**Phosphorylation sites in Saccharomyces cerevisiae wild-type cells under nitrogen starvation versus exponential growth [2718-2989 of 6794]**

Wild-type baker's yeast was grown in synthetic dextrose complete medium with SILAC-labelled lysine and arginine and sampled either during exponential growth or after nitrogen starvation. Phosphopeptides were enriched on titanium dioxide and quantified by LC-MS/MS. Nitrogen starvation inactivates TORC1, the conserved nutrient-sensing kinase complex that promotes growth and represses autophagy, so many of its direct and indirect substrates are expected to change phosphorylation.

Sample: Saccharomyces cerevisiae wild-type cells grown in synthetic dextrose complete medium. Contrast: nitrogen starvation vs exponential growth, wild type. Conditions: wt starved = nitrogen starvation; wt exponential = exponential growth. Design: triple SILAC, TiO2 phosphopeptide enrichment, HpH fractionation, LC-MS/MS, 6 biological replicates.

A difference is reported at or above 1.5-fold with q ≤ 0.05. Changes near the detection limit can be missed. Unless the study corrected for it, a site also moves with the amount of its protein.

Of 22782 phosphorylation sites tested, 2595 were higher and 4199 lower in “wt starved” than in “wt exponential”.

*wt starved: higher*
gene	site	accession	protein	fold
YNK1	S121	P36010	Nucleoside diphosphate kinase	1.9x
NSG2	S82	P53898	Protein NSG2	1.9x
MSB3	S144	P48566	GTPase-activating protein GYP3	1.9x
IRC24	S101	P40580	Benzil reductase ((S)-benzoin forming) IRC24	1.9x
PUF2	S902	Q12221	mRNA-binding protein PUF2	1.9x
EIS1	S780	Q05050	Eisosome protein 1	1.9x
URA2	S1886	P07259	Multifunctional protein URA2	1.9x
YDL180W	S225	Q12301	Uncharacterized membrane protein YDL180W	1.9x
FUN12	T905 and/or T906	P39730	Eukaryotic translation initiation factor 5B	1.9x
HXT5	S24	P38695	Probable glucose transporter HXT5	1.9x
TAO3	S978	P40468	Cell morphogenesis protein PAG1	1.9x
MRE11	S560	P32829	Double-strand break repair protein MRE11	1.9x
GAL11	S796	P19659	Mediator of RNA polymerase II transcription subunit 15	1.9x
FUN30	T455	P31380	ATP-dependent helicase FUN30	1.9x
ANR2	S3	P36090	Uncharacterized protein ANR2	1.9x
YSC84	S311	P32793	Protein YSC84	1.9x
MDR1	S935	P53258	GTPase-activating protein GYP2	1.9x
HXT5	S19	P38695	Probable glucose transporter HXT5	1.9x
UIP4	S185	Q08926	ULP1-interacting protein 4	1.9x
GAC1	S66	P28006	Serine/threonine-protein phosphatase 1 regulatory subunit GAC1	1.9x
GYP1	S104	Q08484	GTPase-activating protein GYP1	1.9x
MIH1	S415	P23748	M-phase inducer phosphatase	1.9x
PAN1	S1049	P32521	Actin cytoskeleton-regulatory complex protein PAN1	1.9x
SYH1	S308	Q02875	SMY2 homolog 2	1.9x
PPZ1	T235	P26570	Serine/threonine-protein phosphatase PP-Z1	1.9x
HAL5	S60	P38970	Serine/threonine-protein kinase HAL5	1.9x
PIN4	T390	P34217	RNA-binding protein PIN4	1.9x
PUF3	S247	Q07807	mRNA-binding protein PUF3	1.9x
YGR054W	S542	P53235	Eukaryotic translation initiation factor 2A	1.9x
SUI3	S121	P09064	Eukaryotic translation initiation factor 2 subunit beta	1.9x
HXT3	S14	P32466	Low-affinity glucose transporter HXT3	1.9x
YIL055C	T365	P40523	Uncharacterized protein YIL055C	1.9x
OSH3	S52	P38713	Oxysterol-binding protein homolog 3	1.9x
BAS1	S662	P22035	Myb-like DNA-binding protein BAS1	1.9x
YCR016W	S25	P25617	Uncharacterized protein YCR016W	1.9x
SGF73	S3	P53165	SAGA complex subunit SGF73	1.9x
NCL1	S424	P38205	Multisite-specific tRNA:(cytosine-C(5))-methyltransferase	1.9x
SET1	T653	P38827	Histone-lysine N-methyltransferase, H3 lysine-4 specific	1.9x
FPK1	S481	P53739	Flippase kinase 1	1.9x
JIP4	S787	Q03361	Uncharacterized protein JIP4	1.9x
GFD1	S106	Q04839	mRNA transport factor GFD1	1.9x
GCD14	S302	P46959	tRNA (adenine(58)-N(1))-methyltransferase catalytic subunit TRM61	1.9x
SEF1	S1035	P34228	Putative transcription factor SEF1	1.9x
LDB19	S108	Q12502	Protein LDB19	1.9x
HSP82	S422	P02829	ATP-dependent molecular chaperone HSP82	1.9x
SPO14	S179	P36126	Phospholipase D1	1.9x
TOS2	S229	P50078	Protein TOS2	1.9x
SEC9	T355	P40357	Protein transport protein SEC9	1.9x
DPS1	S14	P04802	Aspartate--tRNA ligase, cytoplasmic	1.9x
SPS2	T27	P08459	Sporulation-specific protein 2	1.9x
CBF2	S559	P32504	Centromere DNA-binding protein complex CBF3 subunit A	1.9x
SFL1	S579	P20134	Flocculation suppression protein	1.9x
MET6	S4	P05694	5-methyltetrahydropteroyltriglutamate--homocysteine methyltransferase	1.9x
WHI2	S346	P12611	Growth regulation protein	1.9x
MSC3	S389	Q05812	Meiotic sister-chromatid recombination protein 3	1.9x
TOP2	T1306	P06786	DNA topoisomerase 2	1.9x
YNK1	S123	P36010	Nucleoside diphosphate kinase	1.9x
PRS5	S130	Q12265	Ribose-phosphate pyrophosphokinase 5	1.9x
NOT3	T305	P06102	General negative regulator of transcription subunit 3	1.9x
HYP2	Y19	P23301	Eukaryotic translation initiation factor 5A-1	1.9x
HLJ1	S177	P48353	Protein HLJ1	1.9x
ESC2	S149	Q06340	Protein ESC2	1.9x
RPH1	S652	P39956	DNA damage-responsive transcriptional repressor RPH1	1.9x
RPS3	S139	P05750	Small ribosomal subunit protein uS3	1.9x
HSP12	S59	P22943	12 kDa heat shock protein	1.9x
MAM3	S581	Q12296	Protein MAM3	1.9x
BOI2	S178	P39969	BEM1-interacting protein 2	1.9x
YAK1	S240	P14680	Dual specificity protein kinase YAK1	1.9x
NCL1	T665	P38205	Multisite-specific tRNA:(cytosine-C(5))-methyltransferase	1.9x
UIP4	T127	Q08926	ULP1-interacting protein 4	1.9x
YAK1	S302	P14680	Dual specificity protein kinase YAK1	1.9x
ECM30	S1054	Q06673	Protein ECM30	1.9x
NMD5	T567	P46970	Nonsense-mediated mRNA decay protein 5	1.9x
SMI1	T406	P32566	Cell wall assembly regulator SMI1	1.9x
TBF1	T353	Q02457	Protein TBF1	1.9x
OSH3	S615	P38713	Oxysterol-binding protein homolog 3	1.9x
TCB1	S45	Q12466	Tricalbin-1	1.9x
NRG1	T94	Q03125	Transcriptional regulator NRG1	1.9x
HBT1	S671	Q07653	Protein HBT1	1.9x
UBA2	S577	P52488	Ubiquitin-activating enzyme E1-like	1.9x
ECM7	S362	Q06200	Protein ECM7	1.9x
NUP170	T118	P38181	Nucleoporin NUP170	1.9x
RPL3	T164	P14126	Large ribosomal subunit protein uL3	1.9x
SEN1	S1870	Q00416	Helicase SEN1	1.9x
ATG1	S501	P53104	Serine/threonine-protein kinase ATG1	1.9x
GCS1	S168	P35197	ADP-ribosylation factor GTPase-activating protein GCS1	1.9x
FAS1	S1354	P07149	Fatty acid synthase subunit beta	1.9x
CDC24	S697	P11433	Cell division control protein 24	1.9x
GNP1	S16	P48813	High-affinity glutamine permease	1.9x
ZRG8	T160	P40021	Zinc-regulated protein 8	1.9x
SSK1	S195	Q07084	Osmolarity two-component system protein SSK1	1.9x
SYT1	S148	Q06836	Arf guanine nucleotide exchange factor SYT1	1.9x
HBT1	S956	Q07653	Protein HBT1	1.9x
SLG1	S328	P54867	Protein SLG1	1.9x
GZF3	S92	P42944	Protein GZF3	1.9x
NUP100	S743	Q02629	Nucleoporin NUP100/NSP100	1.9x
RTS3	S172	P53289	Protein phosphatase type 2A regulatory subunit RTS3	1.9x
IPT1	S389	P38954	Inositolphosphotransferase 1	1.9x
STH1	S1188	P32597	Nuclear protein STH1/NPS1	1.9x
IOC2	S451	Q12072	ISWI one complex protein 2	1.9x
MEP2	S487	P41948	Ammonium transporter MEP2	1.9x
LAM5	S106	P43560	Membrane-anchored lipid-binding protein LAM5	1.9x
PAL1	S206	Q05518	Protein PAL1	1.9x
KEL1	S1022	P38853	Kelch repeat-containing protein 1	1.9x
HRB1	S58	P38922	Serine/arginine (SR)-type shuttling mRNA binding protein HRB1	1.9x
PIN3	S52	Q06449	[PSI+] inducibility protein 3	1.9x
BAS1	S394	P22035	Myb-like DNA-binding protein BAS1	1.9x
GNP1	S29	P48813	High-affinity glutamine permease	1.9x
SCP160	S908	P06105	Protein SCP160	1.9x
RET2	T277	P43621	Coatomer subunit delta	1.9x
SPA2	S1076	P23201	Protein SPA2	1.9x
SEC31	T458	P38968	Protein transport protein SEC31	1.9x
WHI4	S248	Q07655	Protein WHI4	1.9x
HMG2	S556	P12684	3-hydroxy-3-methylglutaryl-coenzyme A reductase 2	1.9x
RGD3	S356	P38870	Rho-GTPase-activating protein RGD3	1.9x
AZF1	S113	P41696	Transcription factor AZF1	1.9x
NVJ2	S592	Q06833	Nucleus-vacuole junction protein 2	1.9x
TPM1	S112	P17536	Tropomyosin-1	1.9x
FRA1	S70	Q07825	Putative Xaa-Pro aminopeptidase FRA1	1.9x
RNR4	S332	P49723	Ribonucleoside-diphosphate reductase small chain 2	1.9x
YPR172W	S97	Q06608	Pyridoxamine 5'-phosphate oxidase homolog	1.9x
STB1	S2	P42845	Protein STB1	1.9x
YER079W	S108	P40052	Uncharacterized protein YER079W	1.9x
HBT1	S1034	Q07653	Protein HBT1	1.9x
NOC2	S70	P39744	Nucleolar complex protein 2	1.9x
SFP1	S136	P32432	Transcription factor SFP1	1.9x
MID2	S372	P36027	Cell wall integrity sensor MID2	1.9x
SER3	T56	P40054	D-3-phosphoglycerate dehydrogenase 1	1.9x
PTA1	T380	Q01329	Pre-tRNA-processing protein PTA1	1.9x
TIF35	S177	Q04067	Eukaryotic translation initiation factor 3 subunit G	1.9x
RSA1	S182	Q08932	Ribosome assembly 1 protein	1.9x
BUD14	S107	P27637	Bud site selection protein 14	1.9x
MTC1	S36	P47018	Maintenance of telomere capping protein 1	1.9x
LRG1	S646	P35688	Rho-GTPase-activating protein LRG1	1.9x
RPH1	S425	P39956	DNA damage-responsive transcriptional repressor RPH1	1.9x
BCK1	S855	Q01389	Serine/threonine-protein kinase BCK1/SLK1/SSP31	1.9x

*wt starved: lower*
gene	residue	accession	name	fold
DCK1	S1849	Q06409	DOCK-like protein 1	2.6x
ZDS2	T339	P54786	Protein ZDS2	2.6x
PDS1	S158	P40316	Securin	2.6x
BUD4	S425	P47136	Bud site selection protein 4	2.6x
RTC1	S1129 and/or S1133	Q08281	Restriction of telomere capping protein 1	2.6x
VRP1	S735	P37370	Verprolin	2.6x
RAP1	S219	P11938	DNA-binding protein RAP1	2.6x
AKL1	S10	P38080	Serine/threonine-protein kinase AKL1	2.6x
TDA3	S186	P38758	Putative oxidoreductase TDA3	2.6x
NEW1	S128	Q08972	[NU+] prion formation protein 1	2.6x
CCH1	T1997	P50077	Calcium-channel protein CCH1	2.6x
SSK22	T1203	P25390	Serine/threonine-protein kinase SSK22	2.6x
AVO1	S537	Q08236	Target of rapamycin complex 2 subunit AVO1	2.6x
FAA4	T539	P47912	Long-chain-fatty-acid--CoA ligase 4	2.6x
SEC31	T949	P38968	Protein transport protein SEC31	2.6x
AIM44	S720	Q99299	Altered inheritance of mitochondria protein 44	2.6x
SAK1	S33	P38990	SNF1-activating kinase 1	2.6x
MDM36	S404	Q06820	Mitochondrial distribution and morphology protein 36	2.6x
SWI6	S526	P09959	Regulatory protein SWI6	2.6x
MOB1	T41	P40484	DBF2 kinase activator protein MOB1	2.6x
ELM1	S519	P32801	Serine/threonine-protein kinase ELM1	2.6x
LAT1	S177	P12695	Dihydrolipoyllysine-residue acetyltransferase component of pyruvate dehydrogenase complex, mitochondrial	2.6x
YMR155W	S280	Q03795	Uncharacterized membrane protein YMR155W	2.6x
YBR071W	S207	P38243	Uncharacterized protein YBR071W	2.6x
GIC1	S176	P38785	GTPase-interacting component 1	2.6x
YHR097C	T76	P38809	Uncharacterized protein YHR097C	2.5x
SCH9	T723	P11792	Serine/threonine-protein kinase SCH9	2.5x
MSS116	S661	P15424	ATP-dependent RNA helicase MSS116, mitochondrial	2.5x
AVT4	S103	P50944	Vacuolar amino acid transporter 4	2.5x
KRI1	S35	P42846	Protein KRI1	2.5x
ROG3	S126	P43602	Protein ROG3	2.5x
MLF3	S306	P32047	Protein MLF3	2.5x
HXT1	S16	P32465	Low-affinity glucose transporter HXT1	2.5x
ATG13	S652	Q06628	Autophagy-related protein 13	2.5x
TPO3	S75	Q06451	Polyamine transporter 3	2.5x
STB1	S40	P42845	Protein STB1	2.5x
PHO87	S223	P25360	Inorganic phosphate transporter PHO87	2.5x
HOF1	S327	Q05080	Cytokinesis protein 2	2.5x
HSF1	S655	P10961	Heat shock transcription factor	2.5x
YMR315W	T167	Q04869	Uncharacterized protein YMR315W	2.5x
BUD6	S20	P41697	Bud site selection protein 6	2.5x
ROM2	T216	P51862	RHO1 GDP-GTP exchange protein 2	2.5x
REG1	S75	Q00816	Resistance to glucose repression protein 1	2.5x
PUF3	S151	Q07807	mRNA-binding protein PUF3	2.5x
NRM1	S145	P53718	Transcription factor NRM1	2.5x
HOF1	S381	Q05080	Cytokinesis protein 2	2.5x
ATG13	S570	Q06628	Autophagy-related protein 13	2.5x
RSC1	S170	P53236	Chromatin structure-remodeling complex subunit RSC1	2.5x
LMO1	T548	Q07799	ELMO family protein LMO1	2.5x
NOP4	S141	P37838	Nucleolar protein 4	2.5x
SIP5	S410	P40210	Protein SIP5	2.5x
ASN1	T262	P49089	Asparagine synthetase [glutamine-hydrolyzing] 1	2.5x
BRE5	T370	P53741	UBP3-associated protein BRE5	2.5x
NUP53	S17	Q03790	Nucleoporin NUP53	2.5x
MPS1	T591	P54199	Serine/threonine-protein kinase MPS1	2.5x
SIR4	T739	P11978	Regulatory protein SIR4	2.5x
YJR030C	S430	P47101	UPF0508 protein YJR030C	2.5x
YBR071W	S118	P38243	Uncharacterized protein YBR071W	2.5x
YAP1	S372	P19880	AP-1-like transcription factor YAP1	2.5x
SCH9	S163	P11792	Serine/threonine-protein kinase SCH9	2.5x
MSO1	T148	P53604	Protein MSO1	2.5x
SBE2	T176	P42223	Protein SBE2	2.5x
CHK1	S4	P38147	Serine/threonine-protein kinase CHK1	2.5x
SDS23	S46	P53172	Protein SDS23	2.5x
ESL2	S85	P36168	EST/SMG-like protein 2	2.5x
ROD1	S123	Q02805	Protein ROD1	2.5x
KCS1	S608	Q12494	Inositol hexakisphosphate kinase 1	2.5x
YLR049C	S127	Q12110	Uncharacterized protein YLR049C	2.5x
REG1	S922	Q00816	Resistance to glucose repression protein 1	2.5x
ABP140	T299	Q08641	tRNA(Thr) (cytosine(32)-N(3))-methyltransferase	2.5x
CLB3	S61	P24870	G2/mitotic-specific cyclin-3	2.5x
RDH54	S224	P38086	DNA repair and recombination protein RDH54	2.5x
BSP1	T272	Q06604	F-actin capping regulator BSP1	2.5x
PRS5	S364	Q12265	Ribose-phosphate pyrophosphokinase 5	2.5x
PTI1	T276	P39927	Protein PTI1	2.5x
CUE5	T360	Q08412	Ubiquitin-binding protein CUE5	2.5x
GZF3	S404	P42944	Protein GZF3	2.5x
OSH3	T543	P38713	Oxysterol-binding protein homolog 3	2.5x
YNL208W	S53	P40159	Uncharacterized protein YNL208W	2.5x
TOD6	T233	P34219	Transcriptional regulatory protein TOD6	2.5x
SCH9	S160	P11792	Serine/threonine-protein kinase SCH9	2.5x
ATG13	S646	Q06628	Autophagy-related protein 13	2.5x
SMY1	S627	P32364	Kinesin-related protein SMY1	2.5x
FIN1	T68	Q03898	Filament protein FIN1	2.5x
NOP13	S336	P53883	Nucleolar protein 13	2.5x
ULS1	S204	Q08562	ATP-dependent helicase ULS1	2.5x
DEF1	T249	P35732	RNA polymerase II degradation factor 1	2.5x
GIC2	S217	Q06648	GTPase-interacting component 2	2.5x
KSP1	S575	P38691	Serine/threonine-protein kinase KSP1	2.5x
PMD1	S1642	P32634	Negative regulator of sporulation PMD1	2.5x
RTC1	S42	Q08281	Restriction of telomere capping protein 1	2.5x
ALR1	S255	Q08269	Magnesium transporter ALR1	2.5x
POG1	S164	P40473	Transcriptional activator POG1	2.5x
GIC1	S158	P38785	GTPase-interacting component 1	2.5x
BCK1	S795	Q01389	Serine/threonine-protein kinase BCK1/SLK1/SSP31	2.5x
ASE1	S809	P50275	Anaphase spindle elongation protein	2.5x
TIM10	T72	P87108	Mitochondrial import inner membrane translocase subunit TIM10	2.5x
CYR1	S241	P08678	Adenylate cyclase	2.5x
NOP2	S553	P40991	25S rRNA (cytosine(2870)-C(5))-methyltransferase	2.5x
NOT3	T439	P06102	General negative regulator of transcription subunit 3	2.5x
HER1	S120	Q12276	HMG2-induced ER-remodeling protein 1	2.5x
ARK1	T509	P53974	Actin-regulating kinase 1	2.5x
YMR102C	S235	Q03177	WD repeat-containing protein YMR102C	2.5x
MCM4	S99	P30665	DNA replication licensing factor MCM4	2.5x
CLB1	S4	P24868	G2/mitotic-specific cyclin-1	2.5x
KIP2	S697	P28743	Kinesin-like protein KIP2	2.5x
FRK1	S826	Q03002	Fatty acyl-CoA synthetase and RNA processing-associated kinase 1	2.5x
NRM1	T207	P53718	Transcription factor NRM1	2.5x
SBE22	T48	P38814	Protein SBE22	2.5x
OSH3	S605	P38713	Oxysterol-binding protein homolog 3	2.5x
FAR11	S72	P53917	Factor arrest protein 11	2.5x
KEL1	T480	P38853	Kelch repeat-containing protein 1	2.5x
WWM1	S133	P43582	WW domain-containing protein WWM1	2.5x
VAC7	S494	P53950	Vacuolar segregation protein 7	2.5x
SPA2	T612	P23201	Protein SPA2	2.5x
KKQ8	T64	P36004	Probable serine/threonine-protein kinase KKQ8	2.5x
TPO3	S101	Q06451	Polyamine transporter 3	2.5x
HSF1	S548	P10961	Heat shock transcription factor	2.5x
KEL1	T463	P38853	Kelch repeat-containing protein 1	2.5x
MLF3	S228	P32047	Protein MLF3	2.5x
RRP36	S42	Q12481	rRNA biogenesis protein RRP36	2.5x
BUB1	T509	P41695	Spindle assembly checkpoint serine/threonine-protein kinase BUB1	2.5x
SNQ2	S1149	P32568	Protein SNQ2	2.5x
NDD1	S234	Q08887	Nuclear division defective protein 1	2.5x
SSF2	T320	Q12153	Ribosome biogenesis protein SSF2	2.5x
YGR035C	S59	P53222	Uncharacterized protein YGR035C	2.5x
EMP65	T517	P40085	Endoplasmic reticulum membrane protein 65	2.5x
CIP1	T100	Q02606	Cyclin-dependent kinase inhibitor CIP1	2.5x
BUD4	S387	P47136	Bud site selection protein 4	2.5x
YAK1	S659	P14680	Dual specificity protein kinase YAK1	2.5x
ESF1	S225	Q06344	Pre-rRNA-processing protein ESF1	2.5x
PTA1	S303	Q01329	Pre-tRNA-processing protein PTA1	2.5x
KCS1	S612	Q12494	Inositol hexakisphosphate kinase 1	2.5x
ATG1	S518	P53104	Serine/threonine-protein kinase ATG1	2.5x
SLN1	S758	P39928	Osmosensing histidine protein kinase SLN1	2.5x
SSK2	S44	P53599	MAP kinase kinase kinase SSK2	2.5x